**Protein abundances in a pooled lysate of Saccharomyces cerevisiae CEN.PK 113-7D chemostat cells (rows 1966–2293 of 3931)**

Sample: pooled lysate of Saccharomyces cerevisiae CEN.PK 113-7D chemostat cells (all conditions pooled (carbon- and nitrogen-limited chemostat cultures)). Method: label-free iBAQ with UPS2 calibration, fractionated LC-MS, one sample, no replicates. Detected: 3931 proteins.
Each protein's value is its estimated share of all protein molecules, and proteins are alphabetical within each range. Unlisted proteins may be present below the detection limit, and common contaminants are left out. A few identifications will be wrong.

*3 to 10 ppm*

| symbol | accession | protein |
| --- | --- | --- |
| ACL4 | Q03771 | Assembly chaperone of RPL4 |
| AI3 | P03877 | Intron-encoded DNA endonuclease aI3 |
| AI4 | P03878 | Intron-encoded DNA endonuclease aI4 |
| AI5_ALPHA | Q9ZZX1 | Intron-encoded DNA endonuclease aI5 alpha |
| AIM10 | P39965 | Probable proline--tRNA ligase, mitochondrial |
| AIM17 | P23180 | Probable oxidoreductase AIM17 |
| AIM34 | Q03673 | Altered inheritance of mitochondria protein 34, mitochondrial |
| ALD3 | P54114 | Aldehyde dehydrogenase [NAD(P)+] 2 |
| APL1 | P27351 | AP-2 complex subunit beta |
| APL4 | Q12028 | AP-1 complex subunit gamma-1 |
| APM3 | P38153 | AP-3 complex subunit mu |
| ARF3 | P40994 | ADP-ribosylation factor 3 |
| ARG2 | P40360 | Amino-acid acetyltransferase, mitochondrial |
| ARO10 | Q06408 | Transaminated amino acid decarboxylase |
| ARP6 | Q12509 | Actin-like protein ARP6 |
| AVT3 | P36062 | Vacuolar amino acid transporter 3 |
| BEM4 | P39011 | GTPase-GDP dissociation stimulator BEM4 |
| BIG1 | P38813 | Protein BIG1 |
| BNA5 | Q05979 | Kynureninase |
| BRR2 | P32639 | Pre-mRNA-splicing helicase BRR2 |
| BUL1 | P48524 | Ubiquitin ligase-binding protein BUL1 |
| CAP1 | P28495 | F-actin-capping protein subunit alpha |
| CAP2 | P13517 | F-actin-capping protein subunit beta |
| CAX4 | P53223 | Dolichyldiphosphatase |
| CBK1 | P53894 | Serine/threonine-protein kinase CBK1 |
| CBT1 | P36038 | Cytochrome b termination protein 1 |
| CCR4 | P31384 | CCR4-Not complex 3'-5'-exoribonuclease subunit Ccr4 |
| CDC14 | Q00684 | Tyrosine-protein phosphatase CDC14 |
| CDC24 | P11433 | Cell division control protein 24 |
| CDC25 | P04821 | Cell division control protein 25 |
| CDC55 | Q00362 | Protein phosphatase PP2A regulatory subunit B |
| CEG1 | Q01159 | mRNA-capping enzyme subunit alpha |
| CIT3 | P43635 | Citrate synthase 3, mitochondrial |
| CKS1 | P20486 | Cyclin-dependent kinases regulatory subunit |
| CMS1 | Q07897 | Protein CMS1 |
| COA6 | Q3E846 | Cytochrome c oxidase assembly factor 6 |
| COG1 | P53079 | Conserved oligomeric Golgi complex subunit 1 |
| COX17 | Q12287 | Cytochrome c oxidase copper chaperone |
| COX5B | P00425 | Cytochrome c oxidase subunit 5B, mitochondrial |
| CPT1 | P17898 | Cholinephosphotransferase 1 |
| CUL3 | P53202 | Cullin-3 |
| CWC22 | P53333 | Pre-mRNA-splicing factor CWC22 |
| CYM1 | P32898 | Presequence protease, mitochondrial |
| DAD3 | P69850 | DASH complex subunit DAD3 |
| DAL4 | Q04895 | Allantoin permease |
| DCD1 | P06773 | Deoxycytidylate deaminase |
| DCS2 | Q12123 | Inactive diphosphatase DCS2 |
| DIP2 | Q12220 | U3 small nucleolar RNA-associated protein 12 |
| DIS3 | Q08162 | Exosome complex exonuclease DIS3 |
| DNF1 | P32660 | Phospholipid-transporting ATPase DNF1 |
| DPB2 | P24482 | DNA polymerase epsilon subunit B |
| DPH2 | P32461 | 2-(3-amino-3-carboxypropyl)histidine synthase subunit 2 |
| DUG2 | P38149 | Probable di- and tripeptidase DUG2 |
| DUR3 | P33413 | Urea active transporter |
| DUS3 | Q06053 | tRNA-dihydrouridine(47) synthase [NAD(P)(+)] |
| DUS4 | Q06063 | tRNA-dihydrouridine(20a/20b) synthase [NAD(P)+] |
| ECM16 | Q04217 | Probable ATP-dependent RNA helicase DHR1 |
| EDE1 | P34216 | EH domain-containing and endocytosis protein 1 |
| EFM1 | P38732 | Protein-lysine N-methyltransferase EFM1 |
| EFM4 | P40516 | Protein-lysine N-methyltransferase EFM4 |
| ELF1 | P36053 | Transcription elongation factor 1 |
| ENB1 | Q08299 | Siderophore iron transporter ENB1 |
| ENT4 | Q07872 | Epsin-4 |
| ENV9 | Q08651 | Probable oxidoreductase ENV9 |
| EPS1 | P40557 | ER-retained PMA1-suppressing protein 1 |
| ERG8 | P24521 | Phosphomevalonate kinase |
| EUG1 | P32474 | Protein disulfide-isomerase EUG1 |
| FAR8 | Q05040 | Factor arrest protein 8 |
| FBP26 | P32604 | Fructose-2,6-bisphosphatase |
| FCF1 | Q05498 | rRNA-processing protein FCF1 |
| FCF2 | Q12035 | rRNA-processing protein FCF2 |
| FCY1 | Q12178 | Cytosine deaminase |
| FLC2 | P39719 | Flavin carrier protein 2 |
| FMP45 | Q07651 | SUR7 family protein FMP45 |
| FUN30 | P31380 | ATP-dependent helicase FUN30 |
| FZF1 | P32805 | Zinc finger protein FZF1 |
| GCN20 | P43535 | Protein GCN20 |
| GLC3 | P32775 | 1,4-alpha-glucan-branching enzyme |
| GNP1 | P48813 | High-affinity glutamine permease |
| GTB1 | Q04924 | Glucosidase 2 subunit beta |
| GTF1 | P53260 | Glutamyl-tRNA(Gln) amidotransferase subunit F, mitochondrial |
| HBS1 | P32769 | Elongation factor 1 alpha-like protein |
| HEM14 | P40012 | Protoporphyrinogen oxidase |
| HEM3 | P28789 | Porphobilinogen deaminase |
| HFI1 | Q12060 | SAGA complex subunit HFI1 |
| HIP1 | P06775 | Histidine permease |
| HMG2 | P12684 | 3-hydroxy-3-methylglutaryl-coenzyme A reductase 2 |
| HMT1 | P38074 | Protein arginine N-methyltransferase 1 |
| HOS3 | Q02959 | Histone deacetylase HOS3 |
| HPR1 | P17629 | THO complex subunit HPR1 |
| HRK1 | Q08732 | Serine/threonine-protein kinase HRK1 |
| ICE2 | P40499 | Protein ICE2 |
| ICP55 | P40051 | Intermediate cleaving peptidase 55 |
| IES2 | P40154 | Ino eighty subunit 2 |
| ILM1 | P47155 | Protein ILM1 |
| ISM1 | P48526 | Isoleucine--tRNA ligase, mitochondrial |
| JJJ3 | P47138 | Diphthamide biosynthesis protein 4 |
| KAP120 | Q02932 | Importin beta-like protein KAP120 |
| KAP122 | P32767 | Importin beta-like protein KAP122 |
| KEL1 | P38853 | Kelch repeat-containing protein 1 |
| KEL3 | Q08979 | Kelch repeat-containing protein 3 |
| KEX1 | P09620 | Pheromone-processing carboxypeptidase KEX1 |
| KIP3 | P53086 | Kinesin-like protein KIP3 |
| KTR4 | P38131 | Probable mannosyltransferase KTR4 |
| KTR6 | P54070 | Mannosyltransferase KTR6 |
| LCB4 | Q12246 | Sphingoid long chain base kinase 4 |
| LDB16 | P25587 | Protein LDB16 |
| LDO16 | P40219 | Lipid droplet organization protein LDO16 |
| LEC1 | Q06839 | PX domain-containing protein LEC1 |
| LOS1 | P33418 | Exportin-T |
| LSM12 | P38828 | Protein LSM12 |
| MAK3 | Q03503 | N-alpha-acetyltransferase 30 |
| MAM3 | Q12296 | Protein MAM3 |
| MCD4 | P36051 | GPI ethanolamine phosphate transferase 1 |
| MCM6 | P53091 | DNA replication licensing factor MCM6 |
| MDE1 | P47095 | Methylthioribulose-1-phosphate dehydratase |
| MDJ1 | P35191 | DnaJ homolog 1, mitochondrial |
| MDL1 | P33310 | ATP-dependent permease MDL1, mitochondrial |
| MEF1 | P25039 | Elongation factor G, mitochondrial |
| MET16 | P18408 | Phosphoadenosine phosphosulfate reductase |
| MET8 | P15807 | Siroheme biosynthesis protein MET8 |
| MHP1 | P43638 | MAP-homologous protein 1 |
| MMM1 | P41800 | Maintenance of mitochondrial morphology protein 1 |
| MOD5 | P07884 | tRNA dimethylallyltransferase |
| MOG1 | P47123 | Nuclear import protein MOG1 |
| MON2 | P48563 | Protein MON2 |
| MOT1 | P32333 | TATA-binding protein-associated factor MOT1 |
| MPD1 | Q12404 | Protein disulfide-isomerase MPD1 |
| MPM1 | P40364 | Mitochondrial peculiar membrane protein 1 |
| MPS3 | P47069 | Spindle pole body assembly component MPS3 |
| MRM1 | P25270 | rRNA methyltransferase 1, mitochondrial |
| MRP4 | P32902 | Small ribosomal subunit protein uS2m |
| MRPL32 | P25348 | Large ribosomal subunit protein bL32m |
| MRPL6 | P32904 | Large ribosomal subunit protein uL6m |
| MSH1 | P25846 | DNA mismatch repair protein MSH1, mitochondrial |
| MSH2 | P25847 | DNA mismatch repair protein MSH2 |
| MSS2 | P40990 | Protein MSS2, mitochondrial |
| MST1 | P07236 | Threonine--tRNA ligase, mitochondrial |
| MTF2 | P10849 | Mitochondrial translation factor 2 |
| MYO3 | P36006 | Myosin-3 |
| NAR1 | P23503 | Cytosolic Fe-S cluster assembly factor NAR1 |
| NAS2 | P40555 | Probable 26S proteasome regulatory subunit p27 |
| NGR1 | P32831 | Negative growth regulatory protein NGR1 |
| NHP2 | P32495 | H/ACA ribonucleoprotein complex subunit NHP2 |
| NKP1 | Q12493 | Inner kinetochore subunit NKP1 |
| NMA2 | P53204 | Nicotinamide/nicotinic acid mononucleotide adenylyltransferase 2 |
| NMD3 | P38861 | 60S ribosomal export protein NMD3 |
| NOC3 | Q07896 | Nucleolar complex-associated protein 3 |
| NPL4 | P33755 | Nuclear protein localization protein 4 |
| NPY1 | P53164 | NAD-capped RNA hydrolase NPY1 |
| NUP145 | P49687 | Nucleoporin NUP145 |
| NUP49 | Q02199 | Nucleoporin NUP49/NSP49 |
| OCT1 | P35999 | Mitochondrial intermediate peptidase |
| OPY1 | P38271 | Pleckstrin homology domain protein OPY1 |
| ORT1 | Q12375 | Mitochondrial ornithine transporter 1 |
| PAP2 | P53632 | Poly(A) RNA polymerase protein 2 |
| PBY1 | P38254 | Probable tubulin--tyrosine ligase PBY1 |
| PCF11 | P39081 | Protein PCF11 |
| PDC2 | P32896 | Protein PDC2 |
| PDE2 | P06776 | 3',5'-cyclic-nucleotide phosphodiesterase 2 |
| PDR1 | P12383 | Transcription factor PDR1 |
| PDR5 | P33302 | Pleiotropic ABC efflux transporter of multiple drugs |
| PEP5 | P12868 | E3 ubiquitin-protein ligase PEP5 |
| PEX14 | P53112 | Peroxisomal membrane protein PEX14 |
| PEX3 | P28795 | Peroxisomal biogenesis factor 3 |
| PGD1 | P40356 | Mediator of RNA polymerase II transcription subunit 3 |
| PHA2 | P32452 | Probable prephenate dehydratase |
| PHO2 | P07269 | Regulatory protein PHO2 |
| PHO91 | P27514 | Low-affinity phosphate transporter PHO91 |
| PKP1 | P40530 | [Pyruvate dehydrogenase (acetyl-transferring)] kinase 1, mitochondrial |
| PLB2 | Q03674 | Lysophospholipase 2 |
| PMT4 | P46971 | Dolichyl-phosphate-mannose--protein mannosyltransferase 4 |
| PNG1 | Q02890 | Peptide-N(4)-(N-acetyl-beta-glucosaminyl)asparagine amidase |
| PNT1 | P38969 | Pentamidine resistance factor, mitochondrial |
| POC4 | Q12245 | Proteasome chaperone 4 |
| POL12 | P38121 | DNA polymerase alpha subunit B |
| POP2 | P39008 | Poly(A) ribonuclease POP2 |
| PPH22 | P23595 | Serine/threonine-protein phosphatase PP2A-2 catalytic subunit |
| PPM1 | Q04081 | Leucine carboxyl methyltransferase 1 |
| PRI1 | P10363 | DNA primase small subunit |
| PRI2 | P20457 | DNA primase large subunit |
| PRM15 | Q03262 | Phosphoribomutase |
| PRM4 | Q12498 | Pheromone-regulated membrane protein 4 |
| PRP42 | Q03776 | U1 small nuclear ribonucleoprotein component PRP42 |
| PRP5 | P21372 | Pre-mRNA-processing ATP-dependent RNA helicase PRP5 |
| PTC7 | P38797 | Protein phosphatase 2C homolog 7, mitochondrial |
| PTP3 | P40048 | Tyrosine-protein phosphatase 3 |
| PUT4 | P15380 | Proline-specific permease |
| RAD59 | Q12223 | DNA repair protein RAD59 |
| RAM2 | P29703 | Protein farnesyltransferase/geranylgeranyltransferase type-1 subunit alpha |
| RAX1 | Q08760 | Bud site selection protein RAX1 |
| RAX2 | Q12465 | Bud site selection protein RAX2 |
| RBG2 | P53295 | Ribosome-interacting GTPase 2 |
| RDS3 | Q06835 | Pre-mRNA-splicing factor RDS3 |
| REB1 | P21538 | DNA-binding protein REB1 |
| REH1 | Q06709 | Cytoplasmic 60S subunit biogenesis factor REH1 |
| RET1 | P22276 | DNA-directed RNA polymerase III subunit RPC2 |
| RIO1 | Q12196 | Serine/threonine-protein kinase RIO1 |
| RIO2 | P40160 | Serine/threonine-protein kinase RIO2 |
| RMT2 | Q03305 | Protein arginine N-methyltransferase 2 |
| RPC31 | P17890 | DNA-directed RNA polymerase III subunit RPC7 |
| RPO31 | P04051 | DNA-directed RNA polymerase III subunit RPC1 |
| RRP36 | Q12481 | rRNA biogenesis protein RRP36 |
| RRP4 | P38792 | Exosome complex component RRP4 |
| RRP42 | Q12277 | Exosome complex component RRP42 |
| RRS1 | Q08746 | Regulator of ribosome biosynthesis |
| RSA3 | Q05942 | Ribosome assembly protein 3 |
| RSA4 | P25382 | Ribosome assembly protein 4 |
| RSC3 | Q06639 | Chromatin structure-remodeling complex protein RSC3 |
| RSR1 | P13856 | Ras-related protein RSR1 |
| RTT10 | Q08924 | tRNA (34-2'-O)-methyltransferase regulator RTT10 |
| RTT106 | P40161 | Histone chaperone RTT106 |
| SAM50 | P53969 | Sorting assembly machinery 50 kDa subunit |
| SAP185 | P40856 | SIT4-associating protein SAP185 |
| SAP30 | P38429 | Transcriptional regulatory protein SAP30 |
| SDS3 | P40505 | Transcriptional regulatory protein SDS3 |
| SEC1 | P30619 | Protein transport protein SEC1 |
| SEC39 | Q12745 | Protein transport protein SEC39 |
| SEC6 | P32844 | Exocyst complex component SEC6 |
| SEC62 | P21825 | Translocation protein SEC62 |
| SEI1 | Q06058 | Seipin |
| SFB2 | P53953 | SED5-binding protein 2 |
| SGD1 | Q06132 | Suppressor of glycerol defect protein 1 |
| SGN1 | P40561 | RNA-binding protein SGN1 |
| SIM1 | P40472 | Probable secreted beta-glucosidase SIM1 |
| SIT4 | P20604 | Serine/threonine-protein phosphatase PP1-1 |
| SKI6 | P46948 | Exosome complex component SKI6 |
| SKN7 | P38889 | Transcription factor SKN7 |
| SLM2 | P53955 | Phosphatidylinositol 4,5-bisphosphate-binding protein SLM2 |
| SLX9 | P53251 | Ribosome biogenesis protein SLX9 |
| SMB1 | P40018 | Small nuclear ribonucleoprotein-associated protein B |
| SMF2 | P38778 | Manganese transporter SMF2 |
| SMI1 | P32566 | Cell wall assembly regulator SMI1 |
| SNQ2 | P32568 | Protein SNQ2 |
| SOL4 | P53315 | 6-phosphogluconolactonase 4 |
| SPC42 | P36094 | Spindle pole body component SPC42 |
| SPC97 | P38863 | Spindle pole body component SPC97 |
| SPC98 | P53540 | Spindle pole body component SPC98 |
| SPE1 | P08432 | Ornithine decarboxylase |
| SSM4 | P40318 | ERAD-associated E3 ubiquitin-protein ligase DOA10 |
| STE4 | P18851 | Guanine nucleotide-binding protein subunit beta |
| STT4 | P37297 | Phosphatidylinositol 4-kinase STT4 |
| SUI1 | P32911 | Eukaryotic translation initiation factor eIF-1 |
| SVF1 | Q05515 | Ceramide-binding protein SVF1 |
| SWD2 | P36104 | COMPASS component SWD2 |
| SWI1 | P09547 | SWI/SNF chromatin-remodeling complex subunit SWI1 |
| SWI6 | P09959 | Regulatory protein SWI6 |
| SYN8 | P31377 | Syntaxin-8 |
| TAF11 | Q04226 | Transcription initiation factor TFIID subunit 11 |
| TAF4 | P50105 | Transcription initiation factor TFIID subunit 4 |
| TAF5 | P38129 | SAGA complex/transcription factor TFIID complex subunit TAF5 |
| TAH11 | P47112 | Cell division cycle protein CDT1 |
| TAH18 | Q12181 | NADPH-dependent diflavin oxidoreductase 1 |
| TAZ1 | Q06510 | Tafazzin |
| TCB1 | Q12466 | Tricalbin-1 |
| TCB3 | Q03640 | Tricalbin-3 |
| TCD1 | P38756 | tRNA threonylcarbamoyladenosine dehydratase 1 |
| TDA10 | P42938 | Probable ATP-dependent kinase TDA10 |
| TFB1 | P32776 | General transcription and DNA repair factor IIH subunit TFB1 |
| TFB3 | Q03290 | RNA polymerase II transcription factor B subunit 3 |
| TFC4 | P33339 | Transcription factor tau 131 kDa subunit |
| TFG1 | P41895 | Transcription initiation factor IIF subunit alpha |
| TGL1 | P34163 | Sterol esterase TGL1 |
| THG1 | P53215 | tRNA(His) guanylyltransferase |
| THI21 | Q08975 | Hydroxymethylpyrimidine/phosphomethylpyrimidine kinase THI21 |
| THO2 | P53552 | THO complex subunit 2 |
| TIF4632 | P39936 | Eukaryotic initiation factor 4F subunit p130 |
| TIF6 | Q12522 | Eukaryotic translation initiation factor 6 |
| TIP41 | Q12199 | Type 2A phosphatase activator TIP41 |
| TKL2 | P33315 | Transketolase 2 |
| TNA1 | P53322 | High-affinity nicotinic acid transporter |
| TOS1 | P38288 | Probable circularly permuted 1,3-beta-glucanase TOS1 |
| TRA1 | P38811 | SAGA complex/NuA4 acetyltransferase complex subunit TRA1 |
| TRL1 | P09880 | tRNA ligase |
| TRM13 | Q12383 | tRNA:m(4)X modification enzyme TRM13 |
| TRM5 | P38793 | tRNA (guanine(37)-N(1))-methyltransferase |
| TRM732 | Q03496 | tRNA (32-2'-O)-methyltransferase regulator TRM732 |
| TSC10 | P38342 | 3-ketodihydrosphingosine reductase TSC10 |
| TSR4 | P25040 | 20S rRNA accumulation protein 4 |
| TVP18 | Q04767 | Golgi apparatus membrane protein TVP18 |
| UBC9 | P50623 | SUMO-conjugating enzyme UBC9 |
| UBP2 | Q01476 | Ubiquitin carboxyl-terminal hydrolase 2 |
| UBR1 | P19812 | E3 ubiquitin-protein ligase UBR1 |
| UBX3 | Q12229 | UBX domain-containing protein 3 |
| UBX5 | Q06682 | UBX domain-containing protein 5 |
| UTP30 | P36144 | Ribosome biogenesis protein UTP30 |
| VAN1 | P23642 | Mannan polymerase I complex VAN1 subunit |
| VAR1 | P02381 | Small ribosomal subunit protein uS3m |
| VPH2 | P32341 | Vacuolar ATPase assembly integral membrane protein VPH2 |
| VPS28 | Q02767 | Vacuolar protein sorting-associated protein 28 |
| VPS5 | Q92331 | Vacuolar protein sorting-associated protein 5 |
| VPS53 | P47061 | Vacuolar protein sorting-associated protein 53 |
| VTC3 | Q02725 | Vacuolar transporter chaperone 3 complex subunit 3 |
| WHI3 | P34761 | Protein WHI3 |
| YAF9 | P53930 | Protein AF-9 homolog |
| YBR220C | P38318 | Uncharacterized membrane protein YBR220C |
| YBR241C | P38142 | Probable metabolite transport protein YBR241C |
| YBR255C-A | Q3E776 | Uncharacterized protein YBR255C-A |
| YDL057W | Q07379 | Putative uncharacterized protein YDL057W |
| YDR061W | Q12298 | Uncharacterized ABC transporter ATP-binding protein YDR061W |
| YER010C | P40011 | 4-hydroxy-4-methyl-2-oxoglutarate aldolase |
| YFR045W | P43617 | Uncharacterized mitochondrial carrier YFR045W |
| YGL039W | P53183 | Putative uncharacterized oxidoreductase YGL039W |
| YGL082W | P53155 | Uncharacterized protein YGL082W |
| YGL117W | P53133 | Uncharacterized protein YGL117W |
| YGL140C | P53120 | Uncharacterized membrane protein YGL140C |
| YGR111W | P53265 | Uncharacterized protein YGR111W |
| YGR130C | P53278 | Uncharacterized protein YGR130C |
| YGR210C | P42942 | Uncharacterized GTP-binding protein YGR210C |
| YHC1 | Q05900 | U1 small nuclear ribonucleoprotein C |
| YHR045W | P38775 | Putative uncharacterized protein YHR045W |
| YHR202W | P38887 | Uncharacterized protein YHR202W |
| YJR011C | P47086 | Uncharacterized protein YJR011C |
| YJR149W | P47177 | Putative nitronate monooxygenase |
| YJU3 | P28321 | Monoglyceride lipase |
| YLR126C | Q12288 | Putative glutamine amidotransferase YLR126C |
| YLR257W | Q06146 | Uncharacterized protein YLR257W |
| YLR363W-A | Q3E747 | Uncharacterized protein YLR363W-A |
| YLR419W | Q06698 | Putative ATP-dependent RNA helicase YLR419W |
| YLR460C | P54007 | Uncharacterized protein YLR460C |
| YNL115C | P53925 | Uncharacterized vacuolar membrane protein YNL115C |
| YNR048W | P53740 | Phospholipid-transporting ATPase accessory subunit CRF1 |
| YOR289W | Q12012 | Uncharacterized protein YOR289W |
| YPL109C | Q02981 | ABC1 family protein YPL109C, mitochondrial |
| YPQ2 | Q06328 | Vacuolar arginine/histidine antiporter YPQ2 |
| YPR063C | Q12160 | Uncharacterized protein YPR063C |
| YPR127W | Q06494 | Putative pyridoxal reductase |
| YVC1 | Q12324 | Calcium channel YVC1 |